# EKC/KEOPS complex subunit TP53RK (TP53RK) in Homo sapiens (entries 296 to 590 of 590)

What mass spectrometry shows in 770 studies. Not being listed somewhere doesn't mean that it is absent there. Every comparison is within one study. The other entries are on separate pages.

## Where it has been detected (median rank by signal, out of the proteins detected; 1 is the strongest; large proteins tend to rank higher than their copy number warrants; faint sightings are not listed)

- OMM2.5 cells | no. 2200 of 3400 (1 study)
- RCC4 cells | no. 3100 of 6300 (1 study)
- MOLT-4 cells | no. 2900 of 5600 (2 studies, 2600 to 3200)
- patient-derived glioblastoma cells | no. 2500 of 4100 (1 study)
- NCI-H838 cells | no. 2200 of 3100 (1 study)
- iPSC-derived cardiomyocytes | no. 3100 of 6400 (4 studies, 2600 to 4000)
- gastric cancer cell lines | no. 3400 of 7500 (1 study)
- 22Rv1 cells | no. 2800 of 5200 (7 studies, 1500 to 3600)
- A549 cells (Homo sapiens with Simian adenovirus Y25 with Severe acute respiratory syndrome coronavirus 2) | no. 3100 of 6400 (1 study)
- ChiPS4 cells | no. 2400 of 3900 (1 study)
- 293T cells | no. 3400 of 7600 (1 study)
- OE33 cells | no. 2900 of 5500 (1 study)
- U251 cells | no. 3200 of 6600 (2 studies, 2600 to 3800)
- HT-29 cells | no. 3500 of 8300 (4 studies, 2700 to 4100)
- HMy2.C1R cells | no. 3400 of 7700 (1 study)
- Capan-2 cells | no. 2700 of 4900 (1 study)
- SH-SY5Y cells | no. 3400 of 7500 (9 studies, middle half 2900 to 3700)
- monocyte-derived macrophages | no. 3000 of 5700 (6 studies, 1700 to 3100)
- kidney | no. 2600 of 4500 (3 studies, 1800 to 4300)
- T47D cells | no. 2700 of 4800 (7 studies, 1200 to 3600)
- A549-ACE2 cells | no. 3000 of 5700 (3 studies, 2800 to 3100)
- GSC456 glioblastoma stem cells | no. 3300 of 7000 (1 study)
- SW480 and SW620 cells | no. 2400 of 3700 (1 study)
- astrocytes | no. 2900 of 5600 (1 study)
- Burkitt lymphoma tumor | no. 2700 of 4900 (1 study)
- HCT116 cells | no. 3200 of 6700 (17 studies, middle half 2800 to 3700)
- skeletal muscle | no. 2800 of 4900 (2 studies, 2700 to 2800)
- Ishikawa cells | no. 2900 of 5400 (2 studies, 2300 to 3500)
- exocrine pancreas parenchyma | no. 3000 of 5900 (1 study)
- CD34+ bone marrow cells | no. 2500 of 4100 (1 study)
- medulloblastoma | no. 3500 of 7700 (2 studies, 2300 to 4700)
- nasal epithelium ALI culture | no. 2600 of 4300 (1 study)
- HMEC-1 cells | no. 2300 of 3300 (1 study)
- A375 cells | no. 3100 of 6200 (9 studies, middle half 2900 to 3400)
- HEL92.1.7 cells | no. 3000 of 5800 (1 study)
- SKM-1 cells | no. 3100 of 6000 (1 study)
- PNT1A cells | no. 2900 of 5300 (1 study)
- induced regulatory T cells | no. 2400 of 3500 (1 study)
- MIA PaCa-2 cells | no. 3100 of 6100 (7 studies, 3000 to 3800)
- KARPAS-45 cells | no. 2300 of 3400 (1 study)
- pleura | no. 3000 of 5500 (1 study)
- fibroblasts (Homo sapiens with human cytomegalovirus) | no. 3300 of 6600 (1 study)
- NB4 cells | no. 2800 of 4900 (2 studies, 2600 to 3000)
- ARPE-19 cells | no. 3300 of 6600 (2 studies, 2800 to 3700)
- OCI-Ly1 cells | no. 3600 of 7900 (1 study)
- HPNE cells | no. 2800 of 4900 (1 study)
- low-grade serous ovarian cancer cells | no. 2400 of 3400 (1 study)
- glioblastoma cells | no. 3400 of 7200 (3 studies, 2100 to 4300)
- iPSC-derived neuronal cells | no. 3500 of 7600 (1 study)
- Caco-2 cells | no. 2900 of 5200 (5 studies, 1300 to 3700)
- BEAS-2B cells | no. 2900 of 5100 (2 studies, 1000 to 4800)
- tumor pericytes | no. 3000 of 5600 (1 study)
- kidney cortex | no. 3200 of 6200 (1 study)
- skin | no. 2900 of 5000 (2 studies, 2100 to 3700)
- ML-2 cells | no. 3100 of 5800 (1 study)
- OKF6/TERT1 cells | no. 2600 of 4100 (1 study)
- SeAx cells | no. 2400 of 3500 (1 study)
- A431 cells | no. 3700 of 7900 (3 studies, 1500 to 5400)
- midbrain organoids | no. 3300 of 6300 (1 study)
- Caco-2 cells (Homo sapiens with Severe acute respiratory syndrome coronavirus 2) | no. 2900 of 5100 (4 studies, 2500 to 3600)
- brain microvascular endothelial cells | no. 2900 of 4900 (5 studies, 1600 to 3800)
- MCF10A cells | no. 3500 of 7300 (4 studies, 2600 to 3900)
- nasal epithelium ALI culture (Homo sapiens with Severe acute respiratory syndrome coronavirus 2) | no. 2700 of 4300 (1 study)
- colorectal tumor | no. 3700 of 8000 (2 studies, 3500 to 3900)
- MM.1S cells | no. 3300 of 6400 (6 studies, 2100 to 4500)
- transplanted colon organoids | no. 2900 of 4700 (1 study)
- U-87 MG cells | no. 3600 of 7400 (3 studies, 1400 to 4000)
- DAOY cells | no. 3200 of 5900 (2 studies, 3100 to 3300)
- dermal fibroblasts | no. 3200 of 5900 (5 studies, 2800 to 3700)
- astrocytes (Homo sapiens with Severe acute respiratory syndrome coronavirus 2) | no. 3100 of 5600 (1 study)
- tumor | no. 3300 of 6200 (1 study)
- iPSC-derived astrocytes (Homo sapiens with JC polyomavirus) | no. 3600 of 7600 (1 study)
- limbal epithelial stem cells | no. 2700 of 4100 (1 study)
- GAMG cells | no. 3500 of 7000 (2 studies, 3300 to 3800)
- skull | no. 3000 of 5100 (1 study)
- cortical organoids | no. 3100 of 5400 (2 studies, 3000 to 3300)
- HEK293A cells | no. 2800 of 4400 (1 study)
- A549 cells (Homo sapiens with Human adenovirus C serotype 5) | no. 3200 of 5600 (1 study)
- NCI-H929 cells | no. 3900 of 8500 (1 study)
- NALM-6 cells | no. 3800 of 8100 (1 study)
- head and neck squamous cell carcinoma tumor | no. 4100 of 9200 (1 study)
- pancreatic stellate cells | no. 2800 of 4200 (1 study)
- liver | no. 3000 of 4900 (11 studies, middle half 2600 to 3200)
- placenta barrier model | no. 3600 of 7000 (1 study)
- iPSC-derived cardioids | no. 2900 of 4600 (1 study)
- keratinocytes | no. 2800 of 4300 (1 study)
- Huh7 xenograft tumor (Homo sapiens with Mus musculus) | no. 2800 of 4400 (1 study)
- astrocytes (Homo sapiens with Human immunodeficiency virus 1 with Severe acute respiratory syndrome coronavirus 2) | no. 3200 of 5600 (1 study)
- jejunal enteroids | no. 3500 of 6700 (1 study)
- prefrontal cortex | no. 4000 of 8500 (1 study)
- IMR-90 cells | no. 3700 of 7500 (1 study)
- thoracic aorta | no. 3500 of 6800 (1 study)
- Huh7 cells (Homo sapiens with MERS coronavirus) | no. 3600 of 6900 (1 study)
- bone marrow plasma cells | no. 3300 of 5900 (1 study)
- SK-N-BE(2)-C cells | no. 3000 of 4700 (1 study)
- A549-ACE2 cells (Homo sapiens with Severe acute respiratory syndrome-related coronavirus) | no. 3300 of 5700 (1 study)
- LGG275 astrocytoma cells | no. 3200 of 5300 (1 study)
- LPS141 cells | no. 3500 of 6600 (1 study)
- THP-1 macrophages (Homo sapiens with Vaccinia virus) | no. 3700 of 7200 (1 study)
- AsPC-1 cells | no. 3200 of 5300 (2 studies, 2700 to 3700)
- ERα-CALUX cells | no. 3000 of 4700 (1 study)
- Hs 578T cells | no. 3300 of 5600 (2 studies, 3100 to 3500)
- rectal cancer | no. 2800 of 4000 (1 study)
- breast | no. 3600 of 6600 (2 studies, 3100 to 4100)
- kidney tubules | no. 3100 of 5000 (1 study)
- A1847 cells | no. 2900 of 4400 (1 study)
- pancreatic stroma | no. 3200 of 5300 (1 study)
- pancreatic duct-like organoids | no. 3200 of 5200 (2 studies, 2600 to 3800)
- TEX cells | no. 3700 of 6800 (1 study)
- acute myeloid leukemia cells | no. 2900 of 4300 (1 study)
- KBM-7 cells | no. 3900 of 7500 (1 study)
- low-grade serous ovarian carcinoma cell lines | no. 3300 of 5500 (1 study)
- right atrium | no. 3200 of 5200 (2 studies, 3200 to 3300)
- SNU-C5 cells (Homo sapiens with Escherichia coli) | no. 4300 of 9100 (1 study)
- KURAMOCHI cells | no. 3200 of 5100 (1 study)
- dental pulp stem cells | no. 3000 of 4400 (1 study)
- DU145 cells | no. 3500 of 6200 (2 studies, 3300 to 3700)
- LX-2 cells | no. 3900 of 7300 (2 studies)
- iPSC-derived cortical neurons | no. 3300 of 5500 (2 studies, 2700 to 4000)
- JJN-3 cells | no. 4200 of 8400 (1 study)
- iPSC-derived retinal pigment epithelium | no. 3900 of 7600 (1 study)
- MEL202 R625G-DEG cells | no. 4000 of 7900 (1 study)
- SNU-C5 cells | no. 4100 of 8000 (1 study)
- synovial fibroblasts | no. 3500 of 6000 (1 study)
- brain | no. 3400 of 5500 (2 studies, 3300 to 3500)
- NIH:OVCAR-3 cells | no. 3200 of 4900 (1 study)
- HFFF-TERT fibroblasts (Homo sapiens with Vaccinia virus) | no. 3800 of 6900 (2 studies, 2500 to 5100)
- cultured adipocytes | no. 3600 of 6000 (1 study)
- RC-K8 cells | no. 4100 of 7800 (1 study)
- IGROV1 cells | no. 3300 of 5200 (1 study)
- colon cancer cells | no. 3600 of 6100 (1 study)
- valve interstitial cells | no. 4000 of 7600 (1 study)
- myotubes | no. 3200 of 4800 (1 study)
- colon | no. 3400 of 5600 (2 studies, 2900 to 3900)
- iPSC-derived myoblasts | no. 3500 of 5700 (1 study)
- HFFF-TERT fibroblasts | no. 3800 of 6900 (2 studies, 2500 to 5100)
- LS1034 cells | no. 4100 of 7900 (1 study)
- ES-2 cells | no. 3200 of 4800 (1 study)
- SK-OV-3 cells | no. 3200 of 4900 (2 studies, 3200 to 3300)
- Ewing sarcoma cells | no. 4000 of 7300 (1 study)
- LS180 cells | no. 4900 of 11000 (1 study)
- iPSC-derived neurons | no. 3900 of 6800 (4 studies, 1900 to 4200)
- bone marrow mesenchymal stromal cells | no. 3600 of 5800 (1 study)
- SK-N-SH cells (Homo sapiens with Severe acute respiratory syndrome coronavirus 2) | no. 3200 of 4600 (1 study)
- HFF-1 cells | no. 3500 of 5400 (3 studies, 2200 to 3700)
- SW1990 cells | no. 4000 of 7000 (1 study)
- SU.86.86 cells | no. 4200 of 7900 (1 study)
- Huh7 cells (Homo sapiens with Severe acute respiratory syndrome coronavirus 2) | no. 4100 of 7600 (1 study)
- LS174T cells | no. 3700 of 6000 (1 study)
- mesenchymal stem cells | no. 4000 of 6900 (2 studies, 3700 to 4200)
- DKFZ-BT40 cells | no. 3600 of 5600 (1 study)
- liver spheroids | no. 3700 of 5900 (1 study)
- iPSC-derived endothelial cells | no. 3900 of 6700 (1 study)
- colon mucosa | no. 3400 of 4900 (1 study)
- Huh7 cells (Homo sapiens with SARS coronavirus) | no. 3900 of 6500 (1 study)
- left atrium | no. 3500 of 5300 (1 study)
- prostate cancer organoids | no. 4100 of 7100 (1 study)
- Ewing sarcoma xenograft tumors (Homo sapiens with Mus musculus) | no. 3600 of 5600 (1 study)
- 1BR3-hTERT cells | no. 4200 of 7400 (1 study)
- pericytes | no. 3900 of 6500 (1 study)
- Huh7 cells | no. 4200 of 7600 (7 studies, 3400 to 4500)
- A375R cells | no. 3700 of 5600 (1 study)
- HMC3 cells | no. 4400 of 8100 (2 studies, 3900 to 4900)
- BE(2)-C cells | no. 4200 of 7400 (1 study)
- jejunal mucosa | no. 3900 of 6400 (1 study)
- white matter | no. 4100 of 6900 (1 study)
- BJ-5ta cells | no. 3900 of 6400 (1 study)
- left ventricle | no. 3700 of 5600 (2 studies, 3100 to 4300)
- HCCLM3 cells | no. 3800 of 5800 (1 study)
- hippocampus | no. 3600 of 5300 (1 study)
- pancreatic tumor | no. 4500 of 8200 (2 studies, 3400 to 5500)
- pelvis bone marrow | no. 3700 of 5500 (1 study)
- enteroids | no. 4000 of 6300 (1 study)
- liver metastasis | no. 4200 of 7000 (1 study)
- cerebral cortex | no. 3700 of 5500 (2 studies, 3600 to 3900)
- CA1 region of hippocampus | no. 3700 of 5300 (1 study)
- hESC-derived organoids | no. 4300 of 7200 (1 study)
- fibroblasts (Homo sapiens with Human betaherpesvirus 5) | no. 4200 of 6900 (1 study)
- HPAC cells | no. 4000 of 6100 (1 study)
- ovarian clear cell carcinoma cells | no. 4000 of 6100 (1 study)
- KM12 cells | no. 4200 of 6700 (1 study)
- DKFZ-BT66 cells | no. 3900 of 5700 (1 study)
- intestinal epithelial cell monolayers | no. 3800 of 5500 (1 study)
- cultured breast cell line | no. 4300 of 6900 (1 study)
- testis | no. 4000 of 5700 (1 study)
- pericytes (Homo sapiens with Human immunodeficiency virus 1 with Severe acute respiratory syndrome coronavirus 2) | no. 4200 of 6500 (1 study)
- fibroblasts | no. 4500 of 7300 (3 studies, 4400 to 4700)
- pericytes (Homo sapiens with Severe acute respiratory syndrome coronavirus 2) | no. 4300 of 6500 (1 study)
- HFFF-TERT fibroblasts (Homo sapiens with Human betaherpesvirus 5) | no. 4500 of 7000 (2 studies, 4100 to 4800)
- EBC-1 cells | no. 4600 of 7100 (1 study)
- urothelial cells (Homo sapiens with BK polyomavirus) | no. 4800 of 7500 (1 study)
- cervical squamous cell carcinoma cells | no. 4400 of 6300 (1 study)
- fibroblasts (Homo sapiens with Murine respirovirus) | no. 4700 of 7300 (1 study)
- A-498 cells | no. 4800 of 7400 (1 study)
- urothelial cells | no. 5000 of 7500 (1 study)
- renal proximal tubular epithelial cells | no. 5000 of 7500 (1 study)
- renal proximal tubular epithelial cells (Homo sapiens with BK polyomavirus) | no. 5000 of 7500 (1 study)
- hippocampal graft (Homo sapiens with Mus musculus) | no. 5300 of 7600 (1 study)

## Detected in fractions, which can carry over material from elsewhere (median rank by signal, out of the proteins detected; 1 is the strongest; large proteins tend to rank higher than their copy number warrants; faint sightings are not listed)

- AGS cells, extracellular vesicles (Homo sapiens with Helicobacter pylori) | no. 470 of 1600 (1 study)
- MDA-MB-231 cells, cytosol | no. 1100 of 4200 (1 study)
- Jurkat cells, extracellular vesicles | no. 1100 of 3600 (1 study)

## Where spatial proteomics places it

- cytosol | SGBS adipocytes, A549 cells
- nucleus | NCI-H1568 cells, NCI-H2009 cells

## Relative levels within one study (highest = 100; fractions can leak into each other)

- thyroid cancer cells 100, haematopoietic and lymphoid cancer cell lines 89, stomach cancer cell lines 62, biliary tract cancer cell lines 62, down to pleura cancer cell lines 32
- BT-20 cells 100, MDA-MB-157 cells 85, HCC1419 cells 78, SUM149PT cells 72, down to T47D cells 57
- RKO cells 100, induced pluripotent stem cells 57, HT-29 cells 42
- PL-21 cells 100, UT-7 cells 99, EOL-1 cells 94, MV4-11 cells 94, down to HEL92.1.7 cells 47
- COR-L24 cells 100, TT cells 91, KYSE-270 cells 68, SU.86.86 cells 40
- HEK293T cells 100, U2OS cells 97, HCT116 cells 56, RPE1 cells 55
- HuH-1 cells 100, HLF cells 92, SNU-182 cells 85, HepG2 cells 82, down to Hep3B cells 42
- NCI-H2030 cells 100, NCI-H1975 cells 80, Jurkat cells 75, K562 cells 72, down to A431 cells 24
- PANC-1 cells 100, MIA PaCa-2 cells 83, AsPC-1 cells 67, SW1990 cells 56, down to Panc 10.05 cells 44
- PH5CH-LTm cells 100, PH5CM-LTb1 cells 98, HuH-1 cells 90, HLF cells 82, down to Hep3B cells 38
- fractions of MDA-MB-231 cells: small extracellular vesicles 100, motile vesicles 19, blebbisomes 15

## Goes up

- human A549 cells | NS1 G184R vs NS1 G184 virus (dsRNA-binding mutant, F103/M106 background) | 1.6-fold (n=6)
- primary human brain microvascular endothelial cells | paraquat (100 µM, 24 h) vs untreated | 2.1-fold (n=3)
- surgically resected breast tissue from patients with triple-negative breast cancer | triple-negative breast tumor vs matched adjacent non-tumor tissue | 1.7-fold (n=9)
- human BT-549 breast cancer cells vs human MCF-10A breast epithelial cells | BT-549 triple-negative breast cancer cells vs non-tumorigenic MCF-10A cells | 6.5-fold (n=9)
- human Calu-3 cells | SARS-CoV-2 infection (24 h) vs mock | 1.5-fold (n=3)
- cultured human cells | covalent PIN1 inhibitor CL41 vs DMSO | 1.4-fold (n=2)
- normal human dermal fibroblasts cultured in vitro | conversion into adipocyte-like cells vs non-converted fibroblasts | 2.4-fold (n=6)
- human neural stem cells differentiated in culture for 14 days vs human neural stem cells in culture | 14 days of differentiation (PBS) vs undifferentiated | 1.9-fold (n=3)
- human neocortex-derived neuroepithelial stem cell cultures | 30 days of differentiation vs undifferentiated stem cells | 2.4-fold (n=3)
- human neocortex-derived neuroepithelial stem cell cultures | 60 days of differentiation vs undifferentiated stem cells | 2.4-fold (n=3)
- human neocortex-derived neuroepithelial stem cell cultures | 120 days of differentiation vs undifferentiated stem cells | 2.4-fold (n=2)
- human HEK293 wild-type cells | hypoxia (1% O2, 1 week) vs normoxia (21% O2) | 1.6-fold (n=3)
- hepatic progenitor cells (day 9 of differentiation) derived from human embryonic stem cells | HNF4A DNA-binding domain deletion vs wild type, at day 9 | 1.9-fold (n=4)
- proliferative early-passage human IMR90 lung fibroblasts | Inflachromene (5 days) vs untreated | 1.6-fold (n=3)
- human induced pluripotent stem cells 201B7 vs human dermal fibroblasts HDF1388 in culture | iPSC 201B7 vs parental dermal fibroblasts | 2.1-fold (n=3)
- small extracellular vesicles from the supernatant of human iPSC-derived astrocytes | JC polyomavirus infection (day 14) vs mock infection | quantified only in JCPyV D14 (n=4)
- small extracellular vesicles from the supernatant of human iPSC-derived astrocytes | JC polyomavirus infection (day 28) vs mock infection | 2.9-fold (n=4)
- human iPSC-derived cardiomyocytes | day 60 vs day 5 of maturation, cTnC D65A mutant | 1.9-fold (n=3)
- human K562 chronic myeloid leukemia cells and their imatinib-resistant derivative ImR | imatinib-resistant ImR vs parental K562, both drug-free | 1.7-fold (n=4)
- immortalized human KM155C25 skeletal muscle satellite cells | differentiation day 4 (96 h) vs proliferating myoblasts (day -1) | 1.3-fold (n=3)
- human MCF7 breast cancer cells | STARD7 shRNA knockdown vs control shRNA | 1.8-fold (n=3)
- human MDA-MB-231 breast cancer cells | NEDD4 siRNA knockdown vs control siRNA | 1.4-fold (n=3)
- human MDA-MB-231 breast cancer cells vs human MCF-10A breast epithelial cells | MDA-MB-231 triple-negative breast cancer cells vs non-tumorigenic MCF-10A cells | 7.2-fold (n=9)
- human PaTu-8902 pancreatic cancer cells | 500 nM brequinar (7 days) vs DMSO | 1.4-fold (n=3)
- human PaTu-8902 pancreatic cancer cells | 5 uM brequinar (7 days) vs DMSO | 2.4-fold (n=3)
- human SH-SY5Y neuroblastoma cells | retinoic acid (7 days) vs vehicle | 1.6-fold (n=3)
- human U1 promonocytic cells latently infected with HIV-1 | DON vs untreated | 1.3-fold (n=3)
- human U937 promonocytic cells | DON vs untreated | 1.5-fold (n=3)
- human U937 promonocytic cells | DON plus prostratin vs untreated | 1.5-fold (n=3)

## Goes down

- human 22Rv1 prostate cancer cells | PeS-9 (4 µM, 4 h) vs DMSO vehicle | 1.8-fold (n=3)
- human 22Rv1 prostate cancer cells | PeS-9 (4 µM, 48 h) vs DMSO vehicle | 1.8-fold (n=3)
- primary B cells isolated from human peripheral blood and cultured | EBV infection (2 days) vs uninfected | 1.5-fold (n=3)
- primary B cells isolated from human peripheral blood and cultured | EBV infection (4 days) vs uninfected | 1.9-fold (n=3)
- primary B cells isolated from human peripheral blood and cultured | EBV infection (7 days) vs uninfected | 2.2-fold (n=3)
- primary B cells isolated from human peripheral blood and cultured | EBV infection (14 days) vs uninfected | 2.4-fold (n=3)
- primary B cells isolated from human peripheral blood and cultured | EBV infection (28 days) vs uninfected | 2.3-fold (n=3)
- sorted CD14++CD16- classical blood monocytes of adults | ARDS vs healthy control | 2.9-fold (n=4)
- human bone marrow-derived mesenchymal stromal cells expanded in culture | adipogenic differentiation (14 days) vs undifferentiated | quantified only in MSC (n=5)
- human C3A hepatocellular carcinoma cells | 3D culture vs 2D culture | 1.6-fold (n=3)
- human HEK293T cells | cPDS vs untreated | 1.5-fold (n=5)
- human HMC3 microglial cells | narciclasine (24 h) vs DMSO | 1.9-fold (n=3)
- human HMC3 microglial cells | Torin2 (24 h) vs DMSO | 2.4-fold (n=3)
- human hiPSC-derived Ngn2-induced neurons vs human hiPSCs | Ngn2-induced neurons (18 days) vs hiPSCs | 1.8-fold (n=2)
- human Ff-I01 iPSCs differentiated into hepatocyte-like cells in 2D culture | day 13 of differentiation vs day 0 iPSCs | 1.7-fold (n=3)
- human Ff-I01 iPSCs differentiated into hepatocyte-like cells in 2D culture | day 17 of differentiation vs day 0 iPSCs | 2.9-fold (n=2)
- human LM3 hepatocellular carcinoma cells | MALAT1 knockdown vs negative control | 1.8-fold (n=3)
- mitochondria isolated from human MCF-7 cells | ruxolitinib vs untreated, both in hypoxia (1% O2) | 3.1-fold
- human MDA-MB-231 breast cancer cells | palbociclib (7 days) vs DMSO, in serum-containing medium | 1.3-fold (n=2)
- human PC-3 prostate cancer cells | long-term zinc treatment vs untreated | 1.5-fold (n=3)
- laser-microdissected cells from formalin-fixed prostate tissue of a patient with signet ring cell carcinoma | signet ring carcinoma cells vs non-cancerous epithelial cells | 1.9-fold (n=3)
- culture supernatant of human THP-1 cells | TNF plus cycloheximide (24 h) vs before treatment | 2.6-fold (n=4)
- tissue-engineered human veins | reconditioning with whole blood vs decellularized | 1.3-fold (n=15)

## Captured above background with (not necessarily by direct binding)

- glutathione-Sepharose pull-downs from human 293T cell lysate | GST-Spike tail (1237-1273) pull-down vs GST alone | quantified only in Full tail (n=3)
- StcE E447D mucin pull-downs from human Capan-2 pancreatic cancer cell lysate vs human Capan-2 pancreatic cancer cell lysate | StcE E447D pull-down vs unenriched lysate | 14-fold (n=3)
- streptavidin pull-downs from human cultured cells expressing BirA*-Flag fusions | PHB2-BirA*-Flag pull-down vs BirA*-Flag alone | 4.1-fold (n=3)
- streptavidin pull-downs of BioID-labelled proteins from human Flp-In T-REx 293 cells | UXT BioID vs EGFP BioID, with FBS | 2.2-fold (n=3)
- anti-GFP pull-downs from human HEK293T cells transiently expressing GFP-fusion proteins | GFP-TRIB2 pull-down vs GFP alone | 3.8-fold (n=3)
- StcE E447D mucin pull-downs from human K562 leukemia cell lysate vs human K562 leukemia cell lysate | StcE E447D pull-down vs unenriched lysate | 8.6-fold (n=3)
- StcE E447D mucin pull-downs from human OVCAR-3 ovarian cancer cell lysate vs human OVCAR-3 ovarian cancer cell lysate | StcE E447D pull-down vs unenriched lysate | 12-fold (n=3)
- StcE E447D mucin pull-downs from human SK-BR-3 breast cancer cell lysate vs human SK-BR-3 breast cancer cell lysate | StcE E447D pull-down vs unenriched lysate | 13-fold (n=3)

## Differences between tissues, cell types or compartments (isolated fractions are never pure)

- Homo sapiens CD4+ T cells | nucleus vs cytosol, resting cells | 4.9-fold lower (n=3)
- Homo sapiens CD4+ T cells | membrane/organelle fraction vs cytosol, resting cells | 2.4-fold lower (n=3)
- Homo sapiens | foreskin fibroblasts vs HS980 embryonic stem cells | 1.4-fold lower (n=3)
- Homo sapiens | HCT116 vs HCT15 cells, both with BSA vehicle | 1.5-fold lower (n=6)
- Homo sapiens HEK293F cells | nuclear fraction vs cytoplasmic fraction | 2.4-fold lower (n=4)
- Homo sapiens | HT-29 cells vs iPSCs | 1.3-fold lower (n=3)
- Homo sapiens iPSC-derived cortical neurons | neurites vs somata, wild-type ZNF804A | 4-fold lower (n=5)
- Homo sapiens | low-density vs normal-density neutrophils, both from G-CSF-treated donors | 3.6-fold higher (n=6)
- extracellular vesicles from human MDA-MB-231 breast cancer cells | MoVes vs small EVs | 5.2-fold lower (n=3)
- human neural stem cells | nucleus vs whole cell input | 1.6-fold lower (n=4)
- human neural stem cells | nucleus vs cytosol | 1.7-fold lower (n=4)
- Homo sapiens | PC3 vs 22RV1 cells, both vehicle controls in full medium | 1.9-fold higher (n=2)
- Homo sapiens | RKO cells vs iPSCs | 1.7-fold higher (n=3)

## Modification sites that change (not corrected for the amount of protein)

- K60 acetylation (Q96S44): human HAP1 cells | HDAC3 knockout with catalytically inactive HDAC3 vs wild type | 1.5-fold lower (n=3)
- T8 phosphorylation (Q96S44): human NCI-H358 lung cancer cells | MRTX1257 (24 h) vs DMSO | 1.4-fold higher (n=4)
- T8 phosphorylation (Q96S44): human MIA PaCa-2 pancreatic cancer cells | MRTX1257 (24 h) vs DMSO | 1.4-fold higher (n=4)
- T8 phosphorylation (Q96S44): human RPE1 epithelial cells | DYRK1B-SFB overexpression (doxycycline, 36 h) vs DYRK1B control line | 1.3-fold higher (n=2)
- T8 phosphorylation (Q96S44): human RPE-1 retinal pigment epithelial cells | DYRK1A(WT)-SFB overexpression vs parental | 1.8-fold higher (n=4)
- T8 phosphorylation (Q96S44): human RPE-1 retinal pigment epithelial cells | kinase-dead DYRK1A(K188R)-SFB vs wild-type DYRK1A-SFB overexpression | 1.9-fold lower (n=4)
- T8 phosphorylation (Q96S44): differentiated human SGBS adipocytes at day 12 vs human SGBS preadipocytes | differentiated adipocytes (solvent) vs preadipocytes | 2.8-fold higher (n=4)
- T8 phosphorylation (Q96S44): human pluripotent stem cells differentiating into cerebral organoids | 8 days vs 0 min of differentiation | 1.9-fold higher (n=4)